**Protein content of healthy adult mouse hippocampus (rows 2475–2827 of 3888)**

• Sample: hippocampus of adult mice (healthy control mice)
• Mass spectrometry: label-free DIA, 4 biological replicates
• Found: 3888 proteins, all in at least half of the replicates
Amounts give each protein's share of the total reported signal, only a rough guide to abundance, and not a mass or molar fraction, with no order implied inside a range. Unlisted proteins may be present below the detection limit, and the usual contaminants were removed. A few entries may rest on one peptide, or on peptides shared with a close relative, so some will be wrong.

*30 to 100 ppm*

| gene | name |
| --- | --- |
| Aacs | Acetoacetyl-CoA synthetase |
| Acta1 | Actin, alpha skeletal muscle |
| Agpat4 | 1-acyl-sn-glycerol-3-phosphate acyltransferase delta |
| Aimp2 | Aminoacyl tRNA synthase complex-interacting multifunctional protein 2 |
| Aldh3b1 | Aldehyde dehydrogenase family 3 member B1 |
| APBB1 | Amyloid beta precursor protein binding family B member 1 |
| Asns | Asparagine synthetase [glutamine-hydrolyzing] |
| Babam2 | BRISC and BRCA1-A complex member 2 |
| Caprin1 | Caprin-1 |
| Cd9 | CD9 antigen |
| Cnot1 | CCR4-NOT transcription complex subunit 1 |
| Copg1 | Coatomer subunit gamma-1 |
| Coq7 | NADPH-dependent 3-demethoxyubiquinone 3-hydroxylase, mitochondrial |
| Ddx19a | ATP-dependent RNA helicase DDX19A |
| Dhcr7 | 7-dehydrocholesterol reductase |
| Eif3j1/Eif3j2 | Eukaryotic translation initiation factor 3 subunit J-A |
| Ephx1 | Epoxide hydrolase 1 |
| Fam98b | Protein FAM98B |
| Fry | Protein furry homolog |
| Gga3 | ADP-ribosylation factor-binding protein GGA3 |
| Hectd3 | E3 ubiquitin-protein ligase HECTD3 |
| Ica1 | Islet cell autoantigen 1 |
| Ide | Insulin-degrading enzyme |
| Kpna1 | Importin subunit alpha-5 |
| Lamtor1 | Ragulator complex protein LAMTOR1 |
| Lgi3 | Leucine-rich repeat LGI family member 3 |
| Lyrm4 | LYR motif-containing protein 4 |
| Lzic | Protein LZIC |
| Maged1 | Melanoma-associated antigen D1 |
| Mvb12b | Multivesicular body subunit 12B |
| Nedd4 | E3 ubiquitin-protein ligase NEDD4 |
| Plcg1 | 1-phosphatidylinositol 4,5-bisphosphate phosphodiesterase gamma-1 |
| Plin3 | Perilipin-3 |
| Pnpla8 | Calcium-independent phospholipase A2-gamma |
| Psmg2 | Proteasome assembly chaperone 2 |
| Ptpn1 | Tyrosine-protein phosphatase non-receptor type 1 |
| Ptpn5 | Tyrosine-protein phosphatase non-receptor type 5 |
| Sec61a1 | Protein transport protein Sec61 subunit alpha isoform 1 |
| Sgtb | Small glutamine-rich tetratricopeptide repeat-containing protein beta |
| Slc16a1 | Monocarboxylate transporter 1 |
| Slc2a13 | Proton myo-inositol cotransporter |
| SMAD3 | Mothers against decapentaplegic homolog 3 |
| Snrpa1 | U2 small nuclear ribonucleoprotein A' |
| Snx4 | Sorting nexin-4 |
| Taco1 | Translational activator of cytochrome c oxidase 1 |
| Timm10b | Mitochondrial import inner membrane translocase subunit Tim10 B |
| Tjp2 | Tight junction protein 2 |
| Tln1 | Talin-1 |
| Tpd52 | Tumor protein D52 |
| Trappc10 | Trafficking protein particle complex subunit 10 |
| Trappc5 | Trafficking protein particle complex subunit 5 |
| Trim9 | E3 ubiquitin-protein ligase TRIM9 |
| Txndc12 | Thioredoxin domain-containing protein 12 |
| Uap1l1 | UDP-N-acetylhexosamine pyrophosphorylase-like protein 1 |
| Ubap2l | Ubiquitin-associated protein 2-like |
| Ublcp1 | Ubiquitin-like domain-containing CTD phosphatase 1 |
| Wipf2 | WAS/WASL-interacting protein family member 2 |

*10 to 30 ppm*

| gene name | name |
| --- | --- |
| Aamdc | Mth938 domain-containing protein |
| Abcf1 | ATP-binding cassette sub-family F member 1 |
| Abcf2 | ATP-binding cassette sub-family F member 2 |
| Abhd14b | Putative protein-lysine deacylase ABHD14B |
| Abl2 | Tyrosine-protein kinase ABL2 |
| Ablim1 | Actin-binding LIM protein 1 |
| Abraxas2 | BRISC complex subunit Abraxas 2 |
| Acaa1a | 3-ketoacyl-CoA thiolase A, peroxisomal |
| Acot2 | Acyl-coenzyme A thioesterase 2, mitochondrial |
| Acp2 | Lysosomal acid phosphatase |
| Adam10 | Disintegrin and metalloproteinase domain-containing protein 10 |
| Adcyap1r1 | Pituitary adenylate cyclase-activating polypeptide type I receptor |
| Adprs | ADP-ribosylhydrolase ARH3 |
| Adsl | Adenylosuccinate lyase |
| Agfg2 | Arf-GAP domain and FG repeat-containing protein 2 |
| Aimp1 | Aminoacyl tRNA synthase complex-interacting multifunctional protein 1 |
| Ak2 | Adenylate kinase 2, mitochondrial |
| Akr1b8 | Aldose reductase-related protein 2 |
| Akt1s1 | Proline-rich AKT1 substrate 1 |
| Akt3 | RAC-gamma serine/threonine-protein kinase |
| Arfgef2 | Brefeldin A-inhibited guanine nucleotide-exchange protein 2 |
| Arhgap32 | Rho GTPase-activating protein 32 |
| Arl1 | ADP-ribosylation factor-like protein 1 |
| Armt1 | Damage-control phosphatase ARMT1 |
| Atat1 | Alpha-tubulin N-acetyltransferase 1 |
| Atl2 | Atlastin-2 |
| Atp6ap1 | V-type proton ATPase subunit S1 |
| Atxn2l | Ataxin-2-like protein |
| Bckdha | 2-oxoisovalerate dehydrogenase subunit alpha, mitochondrial |
| Bcs1l | Mitochondrial chaperone BCS1 |
| Begain | Brain-enriched guanylate kinase-associated protein |
| Bola1 | BolA-like protein 1 |
| Btbd8 | BTB/POZ domain-containing protein 8 |
| CACNB4 | Voltage-dependent L-type calcium channel subunit beta-4 |
| Calcoco1 | Calcium-binding and coiled-coil domain-containing protein 1 |
| Carm1 | Histone-arginine methyltransferase CARM1 |
| Cbx5 | Chromobox protein homolog 5 |
| Ccar1 | Cell division cycle and apoptosis regulator protein 1 |
| Ccdc127 | Coiled-coil domain-containing protein 127 |
| Ccdc136 | Coiled-coil domain-containing protein 136 |
| Ccdc22 | Coiled-coil domain-containing protein 22 |
| Cdc5l | Cell division cycle 5-like protein |
| Cep170 | Centrosomal protein of 170 kDa |
| Chchd4 | Mitochondrial intermembrane space import and assembly protein 40 |
| Chkb | Choline/ethanolamine kinase |
| Chmp1a | Charged multivesicular body protein 1a |
| Chp1 | Calcineurin B homologous protein 1 |
| Ciapin1 | Anamorsin |
| Cirbp | Cold-inducible RNA-binding protein |
| Clint1 | Clathrin interactor 1 |
| Clmn | Calmin |
| Clvs2 | Clavesin-2 |
| Cntfr | Ciliary neurotrophic factor receptor subunit alpha |
| Coa6 | Cytochrome c oxidase assembly factor 6 homolog |
| Commd4 | COMM domain-containing protein 4 |
| Cpeb4/Cpeb3/Cpeb2 | Cytoplasmic polyadenylation element-binding protein 4 |
| Cpm | Carboxypeptidase M |
| Cpne2 | Copine-2 |
| Cpsf3 | Cleavage and polyadenylation specificity factor subunit 3 |
| Cryzl2 | Quinone oxidoreductase-like protein 2 |
| Csnk1g1 | Casein kinase I isoform gamma-1 |
| Cyld | Ubiquitin carboxyl-terminal hydrolase CYLD |
| Czib | CXXC motif containing zinc binding protein |
| Dek | Protein DEK |
| Dennd10 | DENN domain-containing protein 10 |
| Derl1 | Derlin-1 |
| Dhodh | Dihydroorotate dehydrogenase (quinone), mitochondrial |
| Dhrs4 | Dehydrogenase/reductase SDR family member 4 |
| Dhx15 | ATP-dependent RNA helicase DHX15 |
| Diaph2 | Protein diaphanous homolog 2 |
| Dip2b | Disco-interacting protein 2 homolog B |
| Dmwd | Dystrophia myotonica WD repeat-containing protein |
| Dock9 | Dedicator of cytokinesis protein 9 |
| Dpm1 | Dolichol-phosphate mannosyltransferase subunit 1 |
| Dpy30 | Protein dpy-30 homolog |
| Drap1 | Dr1-associated corepressor |
| Dtymk | Thymidylate kinase |
| Eci2 | Enoyl-CoA delta isomerase 2 |
| Edc4 | Enhancer of mRNA-decapping protein 4 |
| Edf1 | Endothelial differentiation-related factor 1 |
| Eif1 | Eukaryotic translation initiation factor 1 |
| Eif2a | Eukaryotic translation initiation factor 2A |
| Eif2b4 | Translation initiation factor eIF2B subunit delta |
| Eif2s2 | Eukaryotic translation initiation factor 2 subunit 2 |
| Eif6 | Eukaryotic translation initiation factor 6 |
| Elp1 | Elongator complex protein 1 |
| Emb | Embigin |
| Emc3 | ER membrane protein complex subunit 3 |
| Emc8 | ER membrane protein complex subunit 8 |
| Emd | Emerin |
| Enpp5 | Ectonucleotide pyrophosphatase/phosphodiesterase family member 5 |
| Ephx2 | Bifunctional epoxide hydrolase 2 |
| Esyt2 | Extended synaptotagmin-2 |
| Evl | Ena/VASP-like protein |
| Exoc1 | Exocyst complex component 1 |
| Exoc6b | Exocyst complex component 6B |
| Faf2 | FAS-associated factor 2 |
| Fahd1 | Oxaloacetate tautomerase FAHD1, mitochondrial |
| FAM120A | Constitutive coactivator of PPAR-gamma-like protein 1 |
| Fam169a | Soluble lamin-associated protein of 75 kDa |
| Fam171a2 | Protein FAM171A2 |
| Fam210a | Protein FAM210A |
| Fam241b | Protein FAM241B |
| Fam81a | Protein FAM81A |
| Fbxo22 | F-box only protein 22 |
| Fkbp5 | Peptidyl-prolyl cis-trans isomerase FKBP5 |
| Flii | Protein flightless-1 homolog |
| Fmnl1 | Formin-like protein 1 |
| Fn3krp | Ketosamine-3-kinase |
| Fnbp1 | Formin-binding protein 1 |
| Galk1 | Galactokinase |
| Gapvd1 | GTPase-activating protein and VPS9 domain-containing protein 1 |
| Gatad2b | Transcriptional repressor p66-beta |
| Gcn1 | Stalled ribosome sensor GCN1 |
| Gfer | FAD-linked sulfhydryl oxidase ALR |
| Gfm1 | Elongation factor G, mitochondrial |
| Gipc1 | PDZ domain-containing protein GIPC1 |
| Gjc3 | Gap junction gamma-3 protein |
| Gpr162 | Probable G-protein coupled receptor 162 |
| Gpsm1 | G-protein-signaling modulator 1 |
| Gpt | Alanine aminotransferase 1 |
| Gpt2 | Alanine aminotransferase 2 |
| GTPBP1 | GTP-binding protein 1 |
| Habp4 | Intracellular hyaluronan-binding protein 4 |
| Hcfc1 | Host cell factor 1 |
| Hcn2 | Potassium/sodium hyperpolarization-activated cyclic nucleotide-gated channel 2 |
| Hdac11 | Histone deacetylase 11 |
| Hdac6 | Protein deacetylase HDAC6 |
| Hddc2 | 5'-deoxynucleotidase HDDC2 |
| Hdhd3 | Haloacid dehalogenase-like hydrolase domain-containing protein 3 |
| Hmgn2 | Non-histone chromosomal protein HMG-17 |
| Hnrnpll | Heterogeneous nuclear ribonucleoprotein L-like |
| Hook3 | Protein Hook homolog 3 |
| Hsd17b11 | Estradiol 17-beta-dehydrogenase 11 |
| Ildr2 | Immunoglobulin-like domain-containing receptor 2 |
| Inpp5j | Phosphatidylinositol 4,5-bisphosphate 5-phosphatase A |
| Iqsec3 | IQ motif and SEC7 domain-containing protein 3 |
| Iscu | Iron-sulfur cluster assembly enzyme ISCU |
| Itm2b | Integral membrane protein 2B |
| Katnal1 | Katanin p60 ATPase-containing subunit A-like 1 |
| Kcna1 | Potassium voltage-gated channel subfamily A member 1 |
| Kcna4 | Potassium voltage-gated channel subfamily A member 4 |
| Kifbp | KIF-binding protein |
| Kyat1 | Kynurenine--oxoglutarate transaminase 1 |
| Lactb | Serine beta-lactamase-like protein LACTB, mitochondrial |
| Lamp1 | Lysosome-associated membrane glycoprotein 1 |
| Lamtor5 | Ragulator complex protein LAMTOR5 |
| Lclat1 | Lysocardiolipin acyltransferase 1 |
| Lsm12 | Protein LSM12 |
| Lysmd2 | LysM and putative peptidoglycan-binding domain-containing protein 2 |
| Man2c1 | Alpha-mannosidase 2C1 |
| Map7 | Ensconsin |
| Mark1 | Serine/threonine-protein kinase MARK1 |
| Mbnl2 | Muscleblind-like protein 2 |
| Mcrip1 | Mapk-regulated corepressor-interacting protein 1 |
| Mecr | Enoyl-[acyl-carrier-protein] reductase, mitochondrial |
| Metap1 | Methionine aminopeptidase 1 |
| Metap2 | Methionine aminopeptidase 2 |
| Micos10 | MICOS complex subunit Mic10 |
| Mogs | Mannosyl-oligosaccharide glucosidase |
| Mon2 | Protein MON2 homolog |
| Mri1 | Methylthioribose-1-phosphate isomerase |
| Mrps27 | Small ribosomal subunit protein mS27 |
| Mrps34 | Small ribosomal subunit protein mS34 |
| Msi2 | RNA-binding protein Musashi homolog 2 |
| Mt1 | Metallothionein-1 |
| Mtap | S-methyl-5'-thioadenosine phosphorylase |
| Myh11 | Myosin-11 |
| Myh14 | Myosin-14 |
| Myo6 | Unconventional myosin-VI |
| Naga | Alpha-N-acetylgalactosaminidase |
| Necab1 | N-terminal EF-hand calcium-binding protein 1 |
| Nfix | Nuclear factor 1 X-type |
| Nipa1 | Magnesium transporter NIPA1 |
| Nit2 | Omega-amidase NIT2 |
| Nop58 | Nucleolar protein 58 |
| Ntng1 | Netrin-G1 |
| Nudcd2 | NudC domain-containing protein 2 |
| Nudt16l1 | Tudor-interacting repair regulator protein |
| Nudt18 | 8-oxo-dGDP phosphatase NUDT18 |
| Nudt5 | ADP-sugar pyrophosphatase |
| Osbp | Oxysterol-binding protein 1 |
| Oscp1 | Protein OSCP1 |
| Pde4a | 3',5'-cyclic-AMP phosphodiesterase 4A |
| Pde6d | Retinal rod rhodopsin-sensitive cGMP 3',5'-cyclic phosphodiesterase subunit delta |
| Pdpk1 | 3-phosphoinositide-dependent protein kinase 1 |
| Pdpr | Pyruvate dehydrogenase phosphatase regulatory subunit, mitochondrial |
| Pik3r4 | Phosphoinositide 3-kinase regulatory subunit 4 |
| Plxnb1 | Plexin-B1 |
| Pmm2 | Phosphomannomutase 2 |
| Ppox | Protoporphyrinogen oxidase |
| Ppp1r11 | E3 ubiquitin-protein ligase PPP1R11 |
| Ppp1r1a | Protein phosphatase 1 regulatory subunit 1A |
| Ppp1r2 | Protein phosphatase inhibitor 2 |
| Ppp2r5a | Serine/threonine-protein phosphatase 2A 56 kDa regulatory subunit alpha isoform |
| Ppp6r2 | Serine/threonine-protein phosphatase 6 regulatory subunit 2 |
| Prrc2a | Protein PRRC2A |
| Psmf1 | Proteasome inhibitor PI31 subunit |
| Ptdss1 | Phosphatidylserine synthase 1 |
| Ptp4a2 | Protein tyrosine phosphatase type IVA 2 |
| Ptpn23 | Tyrosine-protein phosphatase non-receptor type 23 |
| Ptprn2 | Receptor-type tyrosine-protein phosphatase N2 |
| Pts | 6-pyruvoyl tetrahydrobiopterin synthase |
| Puf60 | Poly(U)-binding-splicing factor PUF60 |
| Pzp | Pregnancy zone protein |
| Q91V76 | Ester hydrolase C11orf54 homolog |
| Q9CYI0 | Protein Njmu-R1 |
| Rab11fip2 | Rab11 family-interacting protein 2 |
| Rab33b | Ras-related protein Rab-33B |
| Rabgap1l | Rab GTPase-activating protein 1-like |
| Rad23a | UV excision repair protein RAD23 homolog A |
| Rae1 | mRNA export factor |
| Ralbp1 | RalA-binding protein 1 |
| Rbm3 | RNA-binding protein 3 |
| Rcc2 | Protein RCC2 |
| Reps2 | RalBP1-associated Eps domain-containing protein 2 |
| Rnf123 | E3 ubiquitin-protein ligase RNF123 |
| Rnf214 | RING finger protein 214 |
| Robo2 | Roundabout homolog 2 |
| Rpl9 | Large ribosomal subunit protein uL6 |
| Rragc | Ras-related GTP-binding protein C |
| Rras | Ras-related protein R-Ras |
| Rsu1 | Ras suppressor protein 1 |
| Sap18 | Histone deacetylase complex subunit SAP18 |
| Scoc | Short coiled-coil protein |
| Scrg1 | Scrapie-responsive protein 1 |
| Sec13 | Protein SEC13 homolog |
| Selenom | Selenoprotein M |
| Serpina1e | Alpha-1-antitrypsin 1-5 |
| Serpinh1 | Serpin H1 |
| Slc17a6 | Vesicular glutamate transporter 2 |
| Slc24a4 | Sodium/potassium/calcium exchanger 4 |
| Slc39a12 | Zinc transporter ZIP12 |
| Slc4a7 | Sodium bicarbonate cotransporter 3 |
| Slc5a7 | High affinity choline transporter 1 |
| Slc7a10 | Asc-type amino acid transporter 1 |
| Slc7a8 | Large neutral amino acids transporter small subunit 2 |
| Slk | STE20-like serine/threonine-protein kinase |
| Sorcs2 | VPS10 domain-containing receptor SorCS2 |
| Spcs2 | Signal peptidase complex subunit 2 |
| Spon1 | Spondin-1 |
| Spryd7 | SPRY domain-containing protein 7 |
| Srp9 | Signal recognition particle 9 kDa protein |
| Ssr1 | Translocon-associated protein subunit alpha |
| Stim1 | Stromal interaction molecule 1 |
| Strip1 | Striatin-interacting protein 1 |
| Stt3b | Dolichyl-diphosphooligosaccharide--protein glycosyltransferase subunit STT3B |
| Stx4 | Syntaxin-4 |
| Supt16h | FACT complex subunit SPT16 |
| Tanc2 | Protein TANC2 |
| Taok2 | Serine/threonine-protein kinase TAO2 |
| Tbcc | Tubulin-specific chaperone C |
| Tbcd | Tubulin-specific chaperone D |
| Tcerg1 | Transcription elongation regulator 1 |
| Tdrkh | Tudor and KH domain-containing protein |
| Them6 | Protein THEM6 |
| Tiam2 | Rho guanine nucleotide exchange factor TIAM2 |
| Tjp1 | Tight junction protein 1 |
| Tm9sf3 | Transmembrane 9 superfamily member 3 |
| Tm9sf4 | Transmembrane 9 superfamily member 4 |
| Tmco1 | Calcium load-activated calcium channel |
| Tmeff2 | Tomoregulin-2 |
| Tmem109 | Voltage-gated monoatomic cation channel TMEM109 |
| Tmem126a | Transmembrane protein 126A |
| Tmem35a | Novel acetylcholine receptor chaperone |
| Tns3 | Tensin-3 |
| Trappc2l | Trafficking protein particle complex subunit 2-like protein |
| Trim46 | Tripartite motif-containing protein 46 |
| Trio | Triple functional domain protein |
| Trmt112 | Multifunctional methyltransferase subunit TRM112-like protein |
| Trnt1 | CCA tRNA nucleotidyltransferase 1, mitochondrial |
| Trp53i11 | Tumor protein p53-inducible protein 11 |
| Tsfm | Elongation factor Ts, mitochondrial |
| Tsnax | Translin-associated protein X |
| Tstd3 | Thiosulfate sulfurtransferase/rhodanese-like domain-containing protein 3 |
| Ttc39c | Tetratricopeptide repeat protein 39C |
| Ttr | Transthyretin |
| Tusc2 | Tumor suppressor candidate 2 |
| Txnrd2 | Thioredoxin reductase 2, mitochondrial |
| Ube2q1 | Ubiquitin-conjugating enzyme E2 Q1 |
| Uggt1 | UDP-glucose:glycoprotein glucosyltransferase 1 |
| Urod | Uroporphyrinogen decarboxylase |
| Uros | Uroporphyrinogen-III synthase |
| Vamp3 | Vesicle-associated membrane protein 3 |
| Vat1l | Synaptic vesicle membrane protein VAT-1 homolog-like |
| Vps13c | Intermembrane lipid transfer protein VPS13C |
| Vps16 | Vacuolar protein sorting-associated protein 16 homolog |
| Vps28 | Vacuolar protein sorting-associated protein 28 homolog |
| Vps50 | Syndetin |
| Washc3 | WASH complex subunit 3 |
| Washc5 | WASH complex subunit 5 |
| Wdfy3 | WD repeat and FYVE domain-containing protein 3 |
| Yars2 | Tyrosine--tRNA ligase, mitochondrial |
| Yif1b | Protein YIF1B |
| YTHDF3 | YTH domain-containing family protein 3 |
| Zdhhc5 | Palmitoyltransferase ZDHHC5 |